## PHD finger protein 21A (PHF21A) in Homo sapiens [Q96BD5]

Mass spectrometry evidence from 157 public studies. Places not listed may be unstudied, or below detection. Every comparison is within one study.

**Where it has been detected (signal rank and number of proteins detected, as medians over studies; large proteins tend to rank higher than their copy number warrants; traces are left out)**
- Merkel cell carcinoma xenograft tumor (Homo sapiens with Mus musculus) — no. 960 of 11000 (1 study)
- MAST109 cells — no. 1800 of 8700 (1 study)
- Mast97 cells — no. 1900 of 8700 (1 study)
- KCNR cells — no. 1900 of 8700 (1 study)
- LP-1 cells — no. 2100 of 8100 (1 study)
- JJN-3 cells — no. 2200 of 8400 (1 study)
- neural stem cells — no. 2500 of 8400 (2 studies, 1100 to 3800)
- NBL-S cells — no. 1700 of 3900 (1 study)
- OPM-2 cells — no. 2600 of 8100 (1 study)
- blastocyst — no. 2300 of 5800 (1 study)
- cortical organoids — no. 2200 of 4800 (1 study)
- iPSC-derived neural cells — no. 3000 of 8300 (1 study)
- T-ALL cells — no. 3000 of 7500 (1 study)
- iPSC-derived neuronal cells — no. 3000 of 7600 (1 study)
- neurons — no. 2700 of 5800 (1 study)
- neural progenitor cells — no. 3000 of 6700 (2 studies, 2400 to 3500)
- HFFF-TERT fibroblasts (Homo sapiens with Human betaherpesvirus 5) — no. 3300 of 7800 (1 study)
- Huh7 cells — no. 3500 of 8500 (2 studies, 2100 to 4800)
- skin tumor — no. 3000 of 6500 (1 study)
- fibroblasts (Homo sapiens with Human betaherpesvirus 5) — no. 3200 of 6900 (1 study)
- double-positive cells — no. 3000 of 5800 (1 study)
- iPSC-derived neurons — no. 3600 of 8100 (3 studies, 3400 to 5400)
- SH-SY5Y cells — no. 3800 of 8700 (7 studies, 1600 to 6000)
- SK-N-BE(2) cells — no. 3300 of 6600 (2 studies, 2900 to 3700)
- induced neurons — no. 3700 of 7800 (2 studies, 3300 to 4200)
- DKFZ-BT40 cells — no. 3200 of 5600 (1 study)
- HaCaT cells (Homo sapiens with Human alphaherpesvirus 1) — no. 3500 of 6600 (1 study)
- A2780 cells — no. 3700 of 7300 (1 study)
- HaCaT cells — no. 3500 of 6600 (1 study)
- SK-N-BE(2) cells (Homo sapiens with Human alphaherpesvirus 3) — no. 3300 of 5600 (1 study)
- iPSC-derived astrocytes (Homo sapiens with JC polyomavirus) — no. 3900 of 7600 (1 study)
- D283 Med cells — no. 4300 of 9600 (1 study)
- cerebral organoids — no. 3900 of 7500 (3 studies, 3500 to 4400)
- K562 cells — no. 3900 of 7700 (4 studies, 2600 to 5900)
- CD34+ hematopoietic stem/progenitor cells — no. 3800 of 7000 (1 study)
- embryoid bodies — no. 3900 of 7200 (1 study)
- DKFZ-BT66 cells — no. 3600 of 5700 (1 study)
- germinal vesicle oocytes — no. 3700 of 6000 (1 study)
- RCC4 cells — no. 3800 of 6300 (1 study)
- Jurkat cells — no. 4200 of 7600 (4 studies, 2800 to 4500)
- NCI-H929 cells — no. 4500 of 8500 (1 study)
- embryonic stem cells — no. 4600 of 9000 (3 studies, 4500 to 4700)
- THP-1 macrophages — no. 4200 of 7100 (1 study)
- MM.1S cells — no. 4500 of 8300 (1 study)
- Flp-In T-REx 293 cells — no. 4600 of 8300 (1 study)
- HEK293T cells — no. 4600 of 8300 (4 studies, 3300 to 4900)
- U2OS cells — no. 4800 of 8700 (3 studies, 4600 to 6800)
- cancer cell lines — no. 4400 of 7300 (1 study)
- iPSC-derived dopaminergic neurons — no. 4800 of 8800 (1 study)
- fibroblasts — no. 4300 of 6800 (1 study)
- THP-1 macrophages (Homo sapiens with Vaccinia virus) — no. 4400 of 7200 (1 study)
- iPSC-derived cardiomyocytes — no. 5500 of 11000 (1 study)
- OCI-Ly1 cells — no. 4900 of 7900 (1 study)
- NALM-6 cells — no. 4900 of 8100 (1 study)
- TT cells — no. 4900 of 8100 (1 study)
- HAP1 cells — no. 5100 of 8300 (2 studies, 4200 to 6000)
- N/TERT-1 keratinocytes — no. 4600 of 6900 (1 study)
- SUM159PT cells — no. 4500 of 6400 (1 study)
- leukemic stem/progenitor cells — no. 5000 of 7800 (1 study)
- lentoid bodies — no. 5300 of 8700 (1 study)
- mobilized peripheral blood CD34+ cells — no. 5200 of 8300 (1 study)
- foreskin fibroblasts — no. 4900 of 7200 (1 study)
- HEK293 cells — no. 5400 of 8900 (7 studies, 3900 to 6400)
- urothelial cells — no. 5000 of 7500 (1 study)
- HepG2 cells — no. 4900 of 7200 (1 study)
- HMC3 cells — no. 5200 of 8200 (1 study)
- LM2 cells — no. 5000 of 7400 (1 study)
- BT-549 cells — no. 5000 of 7500 (1 study)
- HCT116 cells — no. 5400 of 8700 (3 studies, 5400 to 6100)
- urothelial cells (Homo sapiens with BK polyomavirus) — no. 5100 of 7500 (1 study)
- MD55A3 cells — no. 5100 of 7700 (1 study)
- IMR-90 cells — no. 5400 of 8500 (1 study)
- induced pluripotent stem cells — no. 5300 of 8000 (3 studies, 4100 to 5500)
- T-REx-293 cells — no. 5600 of 8900 (1 study)
- medulloblastoma — no. 5200 of 7700 (2 studies, 4700 to 5600)
- mesenchymal stem cells — no. 5200 of 7500 (1 study)
- A549 cells — no. 5400 of 8200 (4 studies, 3700 to 6100)
- MDA-MB-468 cells — no. 6300 of 11000 (1 study)
- ARPE-19 cells — no. 5700 of 8300 (1 study)
- medulloblastoma tumor — no. 5700 of 8300 (1 study)
- MDA-MB-231 cells — no. 6200 of 9400 (1 study)
- HT-1080 cells — no. 6100 of 8900 (1 study)
- SK-MEL-28 cells — no. 6700 of 11000 (1 study)
- 1321N1 cells — no. 6900 of 11000 (1 study)
- LS180 cells — no. 7500 of 11000 (1 study)

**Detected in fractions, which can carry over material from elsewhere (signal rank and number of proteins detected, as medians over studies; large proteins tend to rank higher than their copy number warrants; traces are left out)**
- RKO cells, culture medium — no. 270 of 2200 (1 study)

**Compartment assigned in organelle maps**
- nucleus — NCI-H1568 cells, NCI-H1975 cells, NCI-H2009 cells, NCI-H727 cells, U2OS cells, HEK293 cells, iNeurons
- nucleosol — HCC827 cells, MCF7 cells, NCI-H322 cells

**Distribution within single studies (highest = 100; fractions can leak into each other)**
- autonomic ganglia cancer cell lines 100, bone cancer cell lines 97, soft tissue cancer cell lines 61, haematopoietic and lymphoid cancer cell lines 58, down to kidney cancer cell lines 34
- HCC1187 cells 100, HCC1569 cells 62, BT-549 cells 50, LCC2 cells 50, down to HCC1954 cells 28
- MDA-MB-453 cells 100, SUM185PE cells 73, BT-549 cells 61, MDA-MB-468 cells 56, down to HCC2157 cells 31
- NBL-S cells 100, SH-SY5Y cells 42
- fractions of neural stem cells: nucleus 100, whole 51, cytosol 47

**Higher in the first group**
- 6 Gy irradiation (48 h) vs untreated, in PBRM1 knockout cells — human 1BR3-hTERT immortalized fibroblasts — 1.4x (n=2)
- gefitinib (48 h) vs untreated, both with BCL6 siRNA — human A431 epidermoid carcinoma cells — 1.3x (n=3)
- EBV infection (7 days) vs uninfected — primary B cells isolated from human peripheral blood and cultured — 1.3x (n=3)
- EBV infection (14 days) vs uninfected — primary B cells isolated from human peripheral blood and cultured — 1.4x (n=3)
- 14 days of differentiation (PBS) vs undifferentiated — human neural stem cells differentiated in culture for 14 days vs human neural stem cells in culture — 1.6x (n=3)
- COX6B1 knockout vs wild type — human HEK293 cells — 1.6x (n=3)
- cPDS vs untreated — human HEK293T cells — 1.7x (n=5)
- NDUFAF4 knockout vs wild type — human HEK293T cells — 1.7x (n=3)
- NDUFB3 knockout vs wild type — human HEK293T cells — 1.7x (n=3)
- MG132 (from 2 h after infection) vs no MG132, in vaccinia virus infection at 12 h — human HFFF-TERT fibroblasts — 1.4x (n=3)
- Ngn2-induced neurons (18 days) vs hiPSCs — human hiPSC-derived Ngn2-induced neurons vs human hiPSCs — 3.9x (n=2)
- day 1 vs day 0 of neuronal differentiation — H9 human embryonic stem cells differentiating into induced neurons by NGN2 induction — 1.3x (n=2)
- day 2 vs day 0 of neuronal differentiation — H9 human embryonic stem cells differentiating into induced neurons by NGN2 induction — 1.6x (n=2)
- day 4 vs day 0 of neuronal differentiation — H9 human embryonic stem cells differentiating into induced neurons by NGN2 induction — 1.7x (n=2)
- day 6 vs day 0 of neuronal differentiation — H9 human embryonic stem cells differentiating into induced neurons by NGN2 induction — 1.8x (n=2); this study has 3 more such comparisons
- day 14 of neuronal induction vs undifferentiated iPSCs — human iPSC-derived cells carrying doxycycline-inducible NGN2, cultured feeder-free — 1.9x (n=3)
- iPSC 201B7 vs parental dermal fibroblasts — human induced pluripotent stem cells 201B7 vs human dermal fibroblasts HDF1388 in culture — 2.5x (n=3)
- passage 0 vs day 17 of differentiation — human induced pluripotent stem cells differentiated into keratinocytes in culture — 2x (n=5)
- day 3 of neuronal differentiation vs undifferentiated iPSCs — human KOLF2.1J iPSCs differentiated into neurons in culture — 2.3x (n=5)
- day 7 of neuronal differentiation vs undifferentiated iPSCs — human KOLF2.1J iPSCs differentiated into neurons in culture — 3x (n=5)
- day 10 of neuronal differentiation vs undifferentiated iPSCs — human KOLF2.1J iPSCs differentiated into neurons in culture — 2x (n=5)
- day 14 of neuronal differentiation vs undifferentiated iPSCs — human KOLF2.1J iPSCs differentiated into neurons in culture — 1.7x (n=5)
- day 3 vs day 0 of doxycycline-induced NGN3 differentiation — human NGN3-inducible iPSC-derived neurons (NGN3m line) differentiated in culture — 1.7x (n=3)
- day 5 vs day 0 of doxycycline-induced NGN3 differentiation — human NGN3-inducible iPSC-derived neurons (NGN3m line) differentiated in culture — 2.9x (n=3)
- day 5 vs day 3 of doxycycline-induced NGN3 differentiation — human NGN3-inducible iPSC-derived neurons (NGN3m line) differentiated in culture — 1.6x (n=3)
- pitavastatin (24 h) vs DMSO, in BRAF-inhibitor resistant cells — human K029A melanoma cells — 1.4x (n=3)
- day 15 of differentiation vs day 0, wild type — human LUHMES cells differentiated towards neurons in culture — quantified only in WT day 15 (n=3)
- DOT1L inhibitor plus EZH2 inhibitor vs DMSO — human SU-DHL-6 diffuse large B cell lymphoma cells — 1.9x (n=4)
- 2% DMSO vs N2B27 medium without DMSO — human naive pluripotent stem cells differentiated in 2D culture toward trophectoderm — 2x

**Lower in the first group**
- CR-1-31-B (10 nM, 36 h) vs DMSO — human A375 melanoma cells — 2.8x (n=4)
- bleomycin (60 ug/mL, 72 h) vs DMSO control — human A549 lung adenocarcinoma cells — 1.8x (n=5)
- BRG1 knockout after 8 months vs early time point — human HCT116 colorectal cancer cells — 1.5x (n=2)
- HBO1 overexpression vs empty vector — human HEK293T cells — quantified only in vector control (n=3)
- NCGC-6782 (1 µM, 24 h) vs DMSO — human HT-1080 cells — 2.5x (n=4)
- day 11 of differentiation vs day 0 iPSCs — human Ff-I01 iPSCs differentiated into hepatocyte-like cells in 2D culture — 1.3x (n=3)
- day 13 of differentiation vs day 0 iPSCs — human Ff-I01 iPSCs differentiated into hepatocyte-like cells in 2D culture — 2.3x (n=3)
- day 17 of differentiation vs day 0 iPSCs — human Ff-I01 iPSCs differentiated into hepatocyte-like cells in 2D culture — 3.9x (n=2)
- day 21 of differentiation vs day 0 iPSCs — human Ff-I01 iPSCs differentiated into hepatocyte-like cells in 2D culture — 5x (n=3)
- differentiation day 4 (96 h) vs proliferating myoblasts (day -1) — immortalized human KM155C25 skeletal muscle satellite cells — 1.5x (n=3)
- compound T (48 h) vs DMSO — human LNCaP cells — 1.6x (n=3)
- long-term estrogen-deprived (LTED) vs parental, both serum-starved and unstimulated — human MCF7 breast cancer cells — 1.8x (n=3)
- tamoxifen-resistant (TAMR) vs parental, both serum-starved and unstimulated — human MCF7 breast cancer cells — 1.9x (n=3)
- palbociclib (7 days) vs DMSO, serum-free medium for the last 24 h — human MDA-MB-231 breast cancer cells — 1.3x (n=3)
- doxycycline-induced CDS2 knockout vs DMSO vehicle — human OMM2.5 uveal melanoma cells expressing Cas9 with a doxycycline-inducible CDS2 sgRNA — 1.3x (n=3)
- 10 µM TBBPA vs DMSO (8 days) — in vitro differentiated human SGBS adipocytes — quantified only in DMSO 8 days (n=4)
- MVA infection (12 h) vs mock-infected (12 h) — PMA-differentiated human THP-1 macrophages — 1.3x (n=2)
- MVA infection with cytosine arabinoside (12 h) vs mock-infected (12 h) — PMA-differentiated human THP-1 macrophages — 1.3x (n=2)
- temozolomide for 21 days vs untreated — human U251 glioblastoma cells under continuous temozolomide treatment — 1.7x (n=5)

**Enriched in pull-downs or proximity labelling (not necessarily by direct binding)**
- N-terminal miniTurbo-SOX10 pull-down vs NLS-miniTurbo control — streptavidin pull-downs of biotinylated proteins from human A375 melanoma cells expressing miniTurbo-tagged SOX10 vs streptavidin pull-downs of biotinylated proteins from human A375 melanoma cells expressing nuclear-localized miniTurbo — 3.5x (n=3)
- BRD9-TurboID vs mCherry-TurboID control — streptavidin pull-downs of biotinylated proteins from human A549 cells expressing BRD9-TurboID vs streptavidin pull-downs of biotinylated proteins from human A549 cells expressing mCherry-TurboID — 6.4x (n=3)
- PU.1-BirA vs NLS-BirA — BirA fusion streptavidin pull-downs from human CTV-1 cells — 3.6x (n=3)
- PU.1 ΔQ-BirA vs NLS-BirA — BirA fusion streptavidin pull-downs from human CTV-1 cells — 3.1x (n=3)
- TurboID-PARP7 pull-down vs parental cells without TurboID — streptavidin pull-downs of biotinylated proteins from human HAP1 cells — quantified only in TurboID-PARP7 (n=3)
- HDAC1-FLAG pull-down vs control pull-down — anti-FLAG pull-downs from human HAP1 cells — quantified only in HDAC1-FLAG (n=3)
- anti-p62 immunoprecipitation vs IgG control, tetrasomy 5 cells with bafilomycin A1 — immunoprecipitates from human HCT116 colon carcinoma cells — quantified only in 5/4 p62 BafA1 (n=4)
- TurboID-TTC5 pull-down vs untagged cells, both DMSO — streptavidin pull-downs of biotinylated proteins from human Flp-In T-REx HEK293 cells — 2.4x (n=2)
- BirA*Flag-tLT330 pull-down vs BirA*Flag alone — streptavidin pull-downs from human HEK293 cells — 4.7x (n=3)
- tLT330-BirA*Flag pull-down vs BirA*Flag alone — streptavidin pull-downs from human HEK293 cells — 5.2x (n=3)
- BirA*-LSD1 pull-down vs BirA*-NLS — streptavidin pull-downs from human HEK293T cells transiently expressing BirA* fusion proteins — 11x (n=3)
- HDAC1-BirA* pull-down vs BirA*-NLS — streptavidin pull-downs from human HEK293T cells transiently expressing BirA* fusion proteins — 13x (n=3)
- BirA*-CoREST1 pull-down vs BirA*-NLS — streptavidin pull-downs from human HEK293T cells transiently expressing BirA* fusion proteins — 22x (n=3)
- BirA*-PHF21A pull-down vs BirA*-NLS — streptavidin pull-downs from human HEK293T cells transiently expressing BirA* fusion proteins — 2400x (n=3)
- N-terminal BirA-PAX3-FOXO1 proximity labelling vs BirA alone — streptavidin pull-downs of biotinylated proteins from human HEK293T cells — 2.8x (n=4)
- C-terminal BirA-PAX3-FOXO1 proximity labelling vs BirA alone — streptavidin pull-downs of biotinylated proteins from human HEK293T cells — 5.2x (n=4)
- TRMT112-BirA* pull-down vs eGFP-BirA* — BioID streptavidin pull-downs from human HEK293T cells — 2.5x (n=5)
- ZNF746 miniTurbo pull-down (DMSO) vs NLS-miniTurbo control — streptavidin pull-downs of biotinylated proteins from human HEK293T cells expressing miniTurbo fusions — quantified only in ZNF746 DMSO (n=3)
- GFP-LSD1 pull-down vs control pull-down — anti-GFP pull-downs from nuclear extracts of human K562 cells — 6000x (n=3)
- FOXA1-BioID vs GFP-BioID — streptavidin pull-downs of BioID fusions from human LNCaP cells — 15x (n=3)
- IRF9-TurboID vs TurboID-GFP, both with IFN-α2 for 120 min — streptavidin pull-downs of biotinylated proteins from human MRC-5/hTERT lung fibroblasts expressing TurboID fusions — 100x (n=3)
- C/EBPα p42-BirA vs BirA alone — neutravidin pull-downs of biotinylated proteins from human NB4 cells expressing BirA ligase — 7.1x (n=8)
- C/EBPα p30-BirA vs BirA alone — neutravidin pull-downs of biotinylated proteins from human NB4 cells expressing BirA ligase — 4.6x (n=4)
- FOXA1-BioID vs GFP-BioID — streptavidin pull-downs of BioID fusions from human NCI-H660 cells — 9.6x (n=3)
- FOXA2-BioID vs GFP-BioID — streptavidin pull-downs of BioID fusions from human NCI-H660 cells — 14x (n=3)
- EZH2 ProtA-TurboID vs IgG control, after DMSO — human NCI-H69 small cell lung cancer cells — 2.5x (n=3)
- TurboID-PML wild type vs TurboID alone — streptavidin pull-downs from human U2OS cell lines stably expressing TurboID constructs — 5.4x (n=3)
- TurboID-PML 3MAS mutant vs TurboID alone — streptavidin pull-downs from human U2OS cell lines stably expressing TurboID constructs — 11x (n=3)
- TurboID-Δ133p53β pull-down vs TurboID alone — streptavidin pull-downs from human U2OS Flp-In T-REx cells expressing TurboID fusions, induced with tetracycline for 24 h — quantified only in Δ133p53β (n=3)

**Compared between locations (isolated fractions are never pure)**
- nucleus vs cytosol, resting cells — Homo sapiens CD4+ T cells — 6.8x higher (n=3)
- nuclear fraction vs cytoplasmic fraction — Homo sapiens HEK293F cells — quantified only in nucleus input (n=4)
- neurites vs somata, wild-type ZNF804A — Homo sapiens iPSC-derived cortical neurons — 2.3x lower (n=5)
- nucleus vs whole cell input — human neural stem cells — 1.7x higher (n=4)
- nucleus vs cytosol — human neural stem cells — 1.9x higher (n=4)
- hSYN1::dTomato+ neurons vs SOX2::EGFP+ progenitors at day 40 — Homo sapiens — 1.6x higher (n=3)

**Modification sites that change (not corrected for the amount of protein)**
- S447 phosphorylation (Q96BD5): 10% serum (10 min) vs untreated — human HaCaT cells — 38x higher (n=4)
- S447 phosphorylation (Q96BD5): monkeypox virus infection (24 h) vs mock — human foreskin fibroblast HFF-1 cells — 2.1x lower (n=5)
- S447 phosphorylation (Q96BD5): cisplatin for 24 h vs untreated, V5-CT45 cells — human OVCAR5 ovarian cancer cells — 3.3x higher (n=4)
- S447 phosphorylation (Q96BD5): hypoxia and glucose deprivation vs normoxia and glucose-replete — human T24 bladder cancer cells — 1.8x lower (n=3)
- S447 phosphorylation (Q96BD5): 10 µM ALGERNON (72 h) vs untreated — human U251 glioblastoma cells — 1.8x lower (n=4)
- S455 phosphorylation (Q96BD5): 10% serum (10 min) vs untreated — human DLD-1 cells — 69x lower (n=4)
- S455 phosphorylation (Q96BD5): monkeypox virus infection (24 h) vs mock — human foreskin fibroblast HFF-1 cells — 2.1x lower (n=5)
- S455 phosphorylation (Q96BD5): 10% serum (10 min) vs untreated — human MIA PaCa-2 cells — 1.9x lower (n=4)
- S455 phosphorylation (Q96BD5): cisplatin for 24 h vs untreated, V5 control cells — human OVCAR5 ovarian cancer cells — 2.3x higher (n=4)
- S455 phosphorylation (Q96BD5): cisplatin for 24 h vs untreated, V5-CT45 cells — human OVCAR5 ovarian cancer cells — 3.1x higher (n=4)
- S455 phosphorylation (Q96BD5): thapsigargin with PERK inhibitor (2 h) vs thapsigargin alone (1 h) — human U2OS cells — 7.1x lower (n=4)
- T348 phosphorylation (Q96BD5): 30 min anti-IgM stimulation vs unstimulated, both with DMSO solvent — human BL-2 Burkitt lymphoma cells — 1.4x higher (n=2)
- T603 phosphorylation (Q96BD5): okadaic acid vs untreated — human retinal pigment epithelial cells — 1.5x lower (n=3)